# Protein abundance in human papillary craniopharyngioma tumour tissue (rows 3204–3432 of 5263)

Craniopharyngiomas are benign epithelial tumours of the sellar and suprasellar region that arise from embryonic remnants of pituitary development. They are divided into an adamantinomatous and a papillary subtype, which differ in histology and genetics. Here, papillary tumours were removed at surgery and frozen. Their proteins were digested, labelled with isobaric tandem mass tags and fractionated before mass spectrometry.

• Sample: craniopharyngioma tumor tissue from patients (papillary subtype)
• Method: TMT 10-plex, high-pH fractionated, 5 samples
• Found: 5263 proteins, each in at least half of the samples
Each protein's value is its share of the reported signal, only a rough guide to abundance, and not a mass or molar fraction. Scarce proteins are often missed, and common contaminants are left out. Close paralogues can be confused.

• Peptidylprolyl isomerase domain and WD repeat-containing protein 1 (PPWD1) [Q96BP3] [23 ppm]
• cDNA, FLJ93361, highly similar to Homo sapiens membrane interacting protein of RGS16 (MIR16), mRNA (B2R7B1) [23 ppm]
• Cytoplasmic protein NCK2 (NCK2) [O43639] [23 ppm]
• CUB domain containing protein 1, isoform CRA_a (CDCP1) [A0A024R2T5] [23 ppm]
• Uncharacterized aarF domain-containing protein kinase 5 (ADCK5) [Q3MIX3] [23 ppm]
• Phosphatidylinositol 5-phosphate 4-kinase type-2 alpha (PIP4K2A) [P48426] [23 ppm]
• Superoxide dismutase (B2R9V7) [23 ppm]
• Emopamil binding protein (EBP) [A0A024QYX0] [23 ppm]
• Prefoldin subunit 6, isoform CRA_b (PFDN6) [Q5STK2] [23 ppm]
• Cleavage and polyadenylation specificity factor subunit 7 (CPSF7) [Q8N684] [23 ppm]
• Iron-sulfur cluster assembly enzyme ISCU (ISCU) [Q9H1K1] [23 ppm]
• BBSome complex member BBS4 (BBS4) [Q96RK4] [23 ppm]
• Acyl-CoA-binding protein (DBI) [P07108] [23 ppm]
• Nucleolar protein 11 (NOL11) [Q9H8H0] [23 ppm]
• Sequestosome-1 (SQSTM1) [Q13501] [23 ppm]
• GRAM domain-containing protein 4 (GRAMD4) [Q6IC98] [23 ppm]
• Cofilin 2 (Muscle), isoform CRA_a (CFL2) [Q549N0] [23 ppm]
• ATPase WRNIP1 (WRNIP1) [Q96S55] [23 ppm]
• EPM2A-interacting protein 1 (EPM2AIP1) [Q7L775] [23 ppm]
• receptor protein-tyrosine kinase (A0A0B4J203) [23 ppm]
• Fructosamine-3-kinase-related protein, isoform CRA_a (FN3KRP) [A0A140VK84] [23 ppm]
• NAD-dependent protein deacylase sirtuin-5, mitochondrial (SIRT5) [A0A024R012] [23 ppm]
• cDNA, FLJ94000, highly similar to Homo sapiens solute carrier family 27 (fatty acid transporter),member 6 (SLC27A6), mRNA (B2R8P6) [23 ppm]
• Neuropilin-1 (NRP1) [O14786] [23 ppm]
• Copine-8 (CPNE8) [Q86YQ8] [23 ppm]
• Putative peptidyl-tRNA hydrolase PTRHD1 (PTRHD1) [Q6GMV3] [23 ppm]
• Liprin-beta-1 (PPFIBP1) [Q86W92] [23 ppm]
• Serine/threonine-protein phosphatase 6 regulatory subunit 3 (PPP6R3) [Q5H9R7] [23 ppm]
• Attractin (ATRN) [O75882] [23 ppm]
• UDP-glucose 4-epimerase (GALE) [Q14376] [23 ppm]
• Poly(A) RNA polymerase, mitochondrial (MTPAP) [Q9NVV4] [23 ppm]
• C1GALT1-specific chaperone 1 (C1GALT1C1) [Q96EU7] [23 ppm]
• Epidermal growth factor receptor kinase substrate 8 (EPS8) [Q12929] [23 ppm]
• Beta-centractin (ACTR1B) [P42025] [23 ppm]
• Pyrroline-5-carboxylate reductase (PYCR2) [A0A0S2Z5U6] [23 ppm]
• LIM and cysteine-rich domains protein 1 (LMCD1) [Q9NZU5] [23 ppm]
• Torsin family 1, member A (Torsin A), isoform CRA_a (TOR1A) [B4DGM9] [23 ppm]
• ATP-dependent zinc metalloprotease YME1L1 (YME1L1) [Q96TA2] [23 ppm]
• Cytochrome b-245 light chain (CYBA) [P13498] [22 ppm]
• Plexin domain-containing protein 2 (PLXDC2) [Q6UX71] [22 ppm]
• Vacuolar protein sorting-associated protein 4A (VPS4A) [Q9UN37] [22 ppm]
• Granzyme K (GZMK) [P49863] [22 ppm]
• Sodium/potassium-transporting ATPase subunit beta-2 (ATP1B2) [P14415] [22 ppm]
• NIMA (Never in mitosis gene a)-related kinase 9, isoform CRA_a (NEK9) [A0A024R6D1] [22 ppm]
• Secretory carrier-associated membrane protein (A0A140VK92) [22 ppm]
• MYG1 exonuclease (MYG1) [Q9HB07] [22 ppm]
• Nucleotide exchange factor SIL1 (SIL1) [Q9H173] [22 ppm]
• Selenocysteine-specific elongation factor (EEFSEC) [P57772] [22 ppm]
• Vacuolar fusion protein CCZ1 homolog B (CCZ1B) [P86790] [22 ppm]
• Rho GTPase-activating protein 5 (ARHGAP5) [Q13017] [22 ppm]
• Apoptosis-associated speck-like protein containing a CARD (PYCARD) [Q9ULZ3] [22 ppm]
• Kelch repeat and BTB domain-containing protein 11 (KBTBD11) [O94819] [22 ppm]
• Sorting nexin-18 (SNX18) [Q96RF0] [22 ppm]
• Ras-related protein Rab-6B (RAB6B) [Q9NRW1] [22 ppm]
• Dynein light chain Tctex-type 3 (DYNLT3) [A6NGJ0] [22 ppm]
• Coiled-coil domain-containing protein 50 (CCDC50) [Q8IVM0] [22 ppm]
• Gem-associated protein 5 (GEMIN5) [Q8TEQ6] [22 ppm]
• Enolase-phosphatase E1 (ENOPH1) [Q9UHY7] [22 ppm]
• Coiled-coil domain-containing protein 127 (CCDC127) [Q96BQ5] [22 ppm]
• 3'-5' RNA helicase YTHDC2 (YTHDC2) [Q9H6S0] [22 ppm]
• Ras-related protein Rab-8B (RAB8B) [Q92930] [22 ppm]
• Tetratricopeptide repeat domain 19, isoform CRA_a (TTC19) [A0A024RD83] [22 ppm]
• SEC14-like 2 (S. cerevisiae), isoform CRA_b (SEC14L2) [A0A024R1I5] [22 ppm]
• Zinc finger ZZ-type and EF-hand domain-containing protein 1 (ZZEF1) [O43149] [22 ppm]
• Stem cell growth factor (Q5U0B9) [22 ppm]
• Vang-like protein (A8K4L6) [22 ppm]
• AP-1 complex subunit mu-2 (AP1M2) [Q9Y6Q5] [22 ppm]
• Hepatic and glial cell adhesion molecule (HEPACAM) [Q14CZ8] [22 ppm]
• Pogo transposable element with ZNF domain (POGZ) [Q7Z3K3] [22 ppm]
• MAP kinase-activated protein kinase 2 (MAPKAPK2) [P49137] [22 ppm]
• Coiled-coil domain-containing protein 93 (CCDC93) [Q567U6] [22 ppm]
• Metal transporter CNNM3 (CNNM3) [Q8NE01] [22 ppm]
• THO complex subunit 2 (THOC2) [Q8NI27] [22 ppm]
• YTH domain-containing family protein 2 (YTHDF2) [Q9Y5A9] [22 ppm]
• Cytochrome c oxidase subunit 7C, mitochondrial (COX7C) [P15954] [22 ppm]
• Amyloid beta A4 precursor protein-binding family B member 1-interacting protein (APBB1IP) [Q7Z5R6] [22 ppm]
• Proto-oncogene c-Rel (REL) [Q04864] [22 ppm]
• Thymidine kinase 2, mitochondrial (TK2) [O00142] [22 ppm]
• Large ribosomal subunit protein mL66 (MRPS18A) [Q9NVS2] [22 ppm]
• Kunitz-type protease inhibitor 2 (SPINT2) [O43291] [22 ppm]
• Polyadenylate-binding protein-interacting protein 1 (PAIP1) [Q9H074] [22 ppm]
• COMM domain-containing protein 2 (COMMD2) [Q86X83] [22 ppm]
• Large ribosomal subunit protein uL13m (MRPL13) [Q9BYD1] [22 ppm]
• SWI/SNF related, matrix associated, actin dependent regulator of chromatin, subfamily e, member 1, isoform CRA_a (SMARCE1) [A0A024R1S7] [21 ppm]
• Methylosome protein WDR77 (WDR77) [Q9BQA1] [21 ppm]
• Tripartite motif-containing protein 26 (TRIM26) [Q12899] [21 ppm]
• Protein GPR107 (GPR107) [Q5VW38] [21 ppm]
• Putative coiled-coil-helix-coiled-coil-helix domain-containing protein CHCHD2P9, mitochondrial (CHCHD2P9) [Q5T1J5] [21 ppm]
• cDNA FLJ10153 fis, clone HEMBA1003417, highly similar to BAG family molecular chaperone regulator 2 (B3KM36) [21 ppm]
• Procollagen-lysine,2-oxoglutarate 5-dioxygenase 2 (PLOD2) [O00469] [21 ppm]
• Spermine synthase (SMS) [P52788] [21 ppm]
• Disheveled-associated activator of morphogenesis 1 (DAAM1) [Q9Y4D1] [21 ppm]
• Selenoprotein S (SELENOS) [E9PN30] [21 ppm]
• Putative RNA-binding protein 15B (RBM15B) [Q8NDT2] [21 ppm]
• 4'-phosphopantetheine phosphatase (PANK4) [Q9NVE7] [21 ppm]
• cDNA FLJ50003, highly similar to Homo sapiens leucine-rich repeats and calponin homology (CH) domain containing 3 (LRCH3), mRNA (B4DEQ7) [21 ppm]
• Insulin growth factor-like family member 3 (IGFL3) [Q6UXB1] [21 ppm]
• Neurofascin (NFASC) [O94856] [21 ppm]
• Annexin (Q59EP1) [21 ppm]
• Stromal membrane-associated protein 2 (SMAP2) [Q8WU79] [21 ppm]
• Pyruvate dehydrogenase E1 component subunit alpha (Q53GE3) [21 ppm]
• Dual specificity phosphatase 3 (DUSP3) [B5BUI8] [21 ppm]
• NDRG family member 3, isoform CRA_c (NDRG3) [Q5TH30] [21 ppm]
• Trinucleotide repeat containing 5, isoform CRA_c (TNRC5) [A0A024RD07] [21 ppm]
• Integral membrane protein 2B (ITM2B) [Q9Y287] [21 ppm]
• Rheumatoid factor RF-IP14 (A2J1N0) [21 ppm]
• Regulator of microtubule dynamics protein 2 (RMDN2) [Q96LZ7] [21 ppm]
• cDNA FLJ59877, highly similar to LAG1 longevity assurance homolog 5 (B4DGC1) [21 ppm]
• Serine/threonine-protein kinase Nek6 (NEK6) [Q9HC98] [21 ppm]
• Transmembrane protease serine (TMPRSS11E) [A0A0G2JNI0] [21 ppm]
• Golgi pH regulator B (GPR89B) [P0CG08] [21 ppm]
• Vam6/Vps39-like protein (VPS39) [Q96JC1] [21 ppm]
• THO complex subunit 3 (THOC3) [Q96J01] [21 ppm]
• Ubiquitin-fold modifier 1 (UFM1) [P61960] [21 ppm]
• [Pyruvate dehydrogenase (acetyl-transferring)] kinase isozyme 1, mitochondrial (PDK1) [Q15118] [21 ppm]
• Ephrin-B1 (EFNB1) [P98172] [21 ppm]
• Glycerophosphocholine cholinephosphodiesterase ENPP6 (ENPP6) [Q6UWR7] [21 ppm]
• Vacuolar-sorting protein SNF8 (SNF8) [Q96H20] [21 ppm]
• Prefoldin subunit 5 (PFDN5) [Q99471] [21 ppm]
• CTP synthase (CTPS2) [A0A024RC00] [21 ppm]
• V-set and immunoglobulin domain-containing protein 4 (VSIG4) [Q9Y279] [21 ppm]
• Heat shock 70 kDa protein 12B (HSPA12B) [Q96MM6] [21 ppm]
• 5'(3')-deoxyribonucleotidase, cytosolic type (NT5C) [Q8TCD5] [21 ppm]
• Zinc finger matrin-type protein 2 (ZMAT2) [Q96NC0] [21 ppm]
• Immunglobulin light chain variable region (Q8TE63) [21 ppm]
• Inositol polyphosphate 5-phosphatase K (INPP5K) [Q9BT40] [21 ppm]
• Vacuolar protein sorting-associated protein 41 homolog (VPS41) [P49754] [21 ppm]
• Brefeldin A-inhibited guanine nucleotide-exchange protein 2 (ARFGEF2) [Q9Y6D5] [21 ppm]
• Mitochondrial potassium channel ATP-binding subunit (ABCB8) [Q9NUT2] [21 ppm]
• PDZ domain-containing protein 8 (PDZD8) [Q8NEN9] [21 ppm]
• DNA damage-binding protein 2 (DDB2) [Q92466] [21 ppm]
• Ubiquinol-cytochrome c reductase complex assembly factor 1 (UQCC1) [Q9NVA1] [21 ppm]
• Histone H3.2 (H3C15) [Q71DI3] [21 ppm]
• 26S proteasome non-ATPase regulatory subunit 9 (PSMD9) [O00233] [21 ppm]
• Chloride channel protein (B3KVJ8) [21 ppm]
• cDNA FLJ56431, highly similar to Conserved oligomeric Golgi complex component 6 (B4DG73) [20 ppm]
• Putative small nuclear ribonucleoprotein G-like protein 15 (SNRPGP15) [A8MWD9] [20 ppm]
• RNA binding motif protein, X-linked-like-1 (RBMXL1) [Q96E39] [20 ppm]
• Serine/threonine-protein phosphatase 2A catalytic subunit alpha isoform (PPP2CA) [P67775] [20 ppm]
• Immunoglobulin lambda variable 8-61 (IGLV8-61) [A0A075B6I0] [20 ppm]
• Aquarius homolog (Mouse), isoform CRA_b (AQR) [A0A024R9L1] [20 ppm]
• Zinc finger CCCH domain-containing protein 15 (ZC3H15) [Q8WU90] [20 ppm]
• Adenosylhomocysteinase 3 (AHCYL2) [Q96HN2] [20 ppm]
• cDNA FLJ76106, highly similar to Homo sapiens neurolysin (metallopeptidase M3 family) (NLN), mRNA (A8K9T8) [20 ppm]
• Glutamyl-tRNA(Gln) amidotransferase subunit A, mitochondrial (QRSL1) [B2RBJ8] [20 ppm]
• cDNA FLJ76322 (A8K288) [20 ppm]
• Disco-interacting protein 2 homolog A (DIP2A) [Q14689] [20 ppm]
• Carboxypeptidase B2 (CPB2) [Q96IY4] [20 ppm]
• cDNA FLJ61387, highly similar to Homo sapiens conserved nuclear protein NHN1 (NHN1), mRNA (B4DTK7) [20 ppm]
• Golgi SNAP receptor complex member 2 (GOSR2) [I3NI02] [20 ppm]
• Y-box-binding protein 3 (YBX3) [P16989] [20 ppm]
• Transformation/transcription domain-associated protein (TRRAP) [Q9Y4A5] [20 ppm]
• cDNA FLJ39696 fis, clone SMINT2011033, highly similar to Sorting and assembly machinery component 50 homolog (B3KUE6) [20 ppm]
• Amino acid transporter (Q59FL6) [20 ppm]
• SDF2 protein (SDF2) [Q6IBU4] [20 ppm]
• Dynamin-1 (DNM1) [A0A0D9SFE4] [20 ppm]
• Interferon-induced protein with tetratricopeptide repeats 3, isoform CRA_a (IFIT3) [Q5T765] [20 ppm]
• Trafficking protein particle complex subunit 6B (TRAPPC6B) [Q86SZ2] [20 ppm]
• Extracellular sulfatase Sulf-2 (SULF2) [Q8IWU5] [20 ppm]
• Neuronal membrane glycoprotein M6-a (GPM6A) [P51674] [20 ppm]
• cDNA FLJ55952, highly similar to Alpha-1,6-mannosyl-glycoprotein2-beta-N- acetylglucosaminyltransferase (EC 2.4.1.143) (B4DDK9) [20 ppm]
• FAD synthase (FLAD1) [Q8NFF5] [20 ppm]
• Tensin-2 (TNS2) [Q63HR2] [20 ppm]
• Transmembrane protein 168 (TMEM168) [Q9H0V1] [20 ppm]
• Ubiquitin-conjugating enzyme E2 K (UBE2K) [P61086] [20 ppm]
• MAP7 domain-containing protein 1 (MAP7D1) [Q3KQU3] [20 ppm]
• Splicing regulatory glutamine/lysine-rich protein 1 (SREK1) [Q8WXA9] [20 ppm]
• cDNA, FLJ92955, highly similar to Homo sapiens transportin-SR (TRN-SR), mRNA (B2R6H7) [20 ppm]
• Nucleolar complex protein 4 homolog (NOC4L) [Q9BVI4] [20 ppm]
• 1-phosphatidylinositol 4,5-bisphosphate phosphodiesterase gamma-2 (PLCG2) [P16885] [20 ppm]
• Solute carrier family 12 member 4 (SLC12A4) [Q9UP95] [20 ppm]
• Ubiquitin C (UbC) [L8B4J3] [20 ppm]
• Spastic paraplegia 21 (Autosomal recessive, Mast syndrome), isoform CRA_a (SPG21) [A0A024R5Y1] [20 ppm]
• Regulator of chromosome condensation 1 isoform 2 (RCC1) [A0A0S2Z404] [20 ppm]
• Translation initiation factor eIF2B subunit alpha (EIF2B1) [Q14232] [20 ppm]
• Eukaryotic translation initiation factor 1 (EIF1) [K7EM18] [20 ppm]
• cDNA FLJ77317, highly similar to Homo sapiens retinoblastoma binding protein 7 (RBBP7), mRNA (A8K6A2) [20 ppm]
• Kinesin-like protein KIF21A (KIF21A) [Q7Z4S6] [20 ppm]
• RNA-binding protein 28 (RBM28) [Q9NW13] [20 ppm]
• Cadherin EGF LAG seven-pass G-type receptor 1 (CELSR1) [Q9NYQ6] [20 ppm]
• Lymphocyte antigen 75 (LY75) [O60449] [20 ppm]
• Interferon, gamma-inducible protein 30, isoform CRA_b (IFI30) [A0A024R7N7] [20 ppm]
• TBC1 domain family, member 9B (TBC1D9B) [B9A6K8] [20 ppm]
• GTPase activating protein and VPS9 domains 1, isoform CRA_d (GAPVD1) [A0A024R8A2] [20 ppm]
• Glutaredoxin-related protein 5, mitochondrial (GLRX5) [Q86SX6] [20 ppm]
• Translation initiation factor eIF2B subunit gamma (EIF2B3) [Q9NR50] [20 ppm]
• Acyl-coenzyme A diphosphatase NUDT19 (NUDT19) [A8MXV4] [20 ppm]
• Carbonic anhydrase 4 (CA4) [P22748] [20 ppm]
• Rho GTPase-activating protein 35 (ARHGAP35) [Q9NRY4] [20 ppm]
• Carbohydrate sulfotransferase 14 (CHST14) [Q8NCH0] [20 ppm]
• Calcium/calmodulin-dependent protein kinase type II subunit gamma (CAMK2G) [Q13555] [20 ppm]
• Alpha 1 type XXI collagen (COL21A1) [A0A158RFW1] [20 ppm]
• HCG2011153, isoform CRA_b (hCG_2011153) [A0A024R1D6] [20 ppm]
• Serine/threonine-protein phosphatase 6 regulatory ankyrin repeat subunit B (ANKRD44) [Q8N8A2] [20 ppm]
• F-box-like/WD repeat-containing protein TBL1XR1 (TBL1XR1) [Q9BZK7] [20 ppm]
• cDNA FLJ50130, highly similar to Heterogeneous nuclear ribonucleoprotein Q (B7Z213) [19 ppm]
• Chymase (CMA1) [P23946] [19 ppm]
• Follicle stimulating hormone beta subunit (FSHB) [A0A0F7RQE8] [19 ppm]
• FERM domain-containing protein 6 (FRMD6) [Q96NE9] [19 ppm]
• Transcriptional repressor CTCF (CTCF) [P49711] [19 ppm]
• H(+)/Cl(-) exchange transporter 3 (CLCN3) [P51790] [19 ppm]
• Thioredoxin-related transmembrane protein 4 (TMX4) [Q9H1E5] [19 ppm]
• Mitochondrial import receptor subunit TOM34 (TOMM34) [Q15785] [19 ppm]
• Sortilin (A8KAQ3) [19 ppm]
• Mechanosensitive cation channel TMEM63B (TMEM63B) [Q5T3F8] [19 ppm]
• Transmembrane protein 179B (TMEM179B) [Q7Z7N9] [19 ppm]
• cDNA FLJ55996, highly similar to Conserved oligomeric Golgi complex component 8 (COG8) [B4DYU2] [19 ppm]
• N(6)-adenosine-methyltransferase catalytic subunit METTL3 (METTL3) [Q86U44] [19 ppm]
• cDNA FLJ55893, moderately similar to Mus musculus sushi, von Willebrand factor type A, EGF and pentraxin domain containing 1, mRNA (B4DLZ2) [19 ppm]
• Stearoyl-CoA desaturase 5 (SCD5) [Q86SK9] [19 ppm]
• N-alpha-acetyltransferase 50 (NAA50) [Q9GZZ1] [19 ppm]
• Spermatogenesis-associated protein 20 (SPATA20) [Q8TB22] [19 ppm]
• 60S ribosome subunit biogenesis protein NIP7 homolog (NIP7) [Q9Y221] [19 ppm]
• Vacuolar protein sorting-associated protein 51 homolog (VPS51) [Q9UID3] [19 ppm]
• Secretogranin-1 (CHGB) [A0A0A0MT66] [19 ppm]
• Syntaxin-1A (STX1A) [Q16623] [19 ppm]
• La-related protein 7 (LARP7) [Q4G0J3] [19 ppm]
• Striatin-3 (STRN3) [Q13033] [19 ppm]
• Receptor-type tyrosine-protein phosphatase gamma (PTPRG) [P23470] [19 ppm]
• Phospholipase A-2-activating protein (PLAA) [Q9Y263] [19 ppm]
• Large ribosomal subunit protein bL21m (MRPL21) [Q7Z2W9] [19 ppm]
• Peptidyl-prolyl cis-trans isomerase NIMA-interacting 1 (PIN1) [Q13526] [19 ppm]
• Protein phosphatase 1, regulatory subunit 7, isoform CRA_b (PPP1R7) [A0A140VK83] [19 ppm]
• WASH complex subunit 2C (WASHC2C) [Q9Y4E1] [19 ppm]
• Cold agglutinin FS-1 L-chain (A2NB45) [19 ppm]
• Aldo-keto reductase family 1 member C3 (AKR1C3) [A0A0A0MSS8] [19 ppm]
• F-BAR domain only protein 2 (FCHO2) [Q0JRZ9] [19 ppm]
• Cordon-bleu protein-like 1 (COBLL1) [A0A0D9SG04] [19 ppm]
• General transcription factor IIH subunit 4 (Q53HH3) [19 ppm]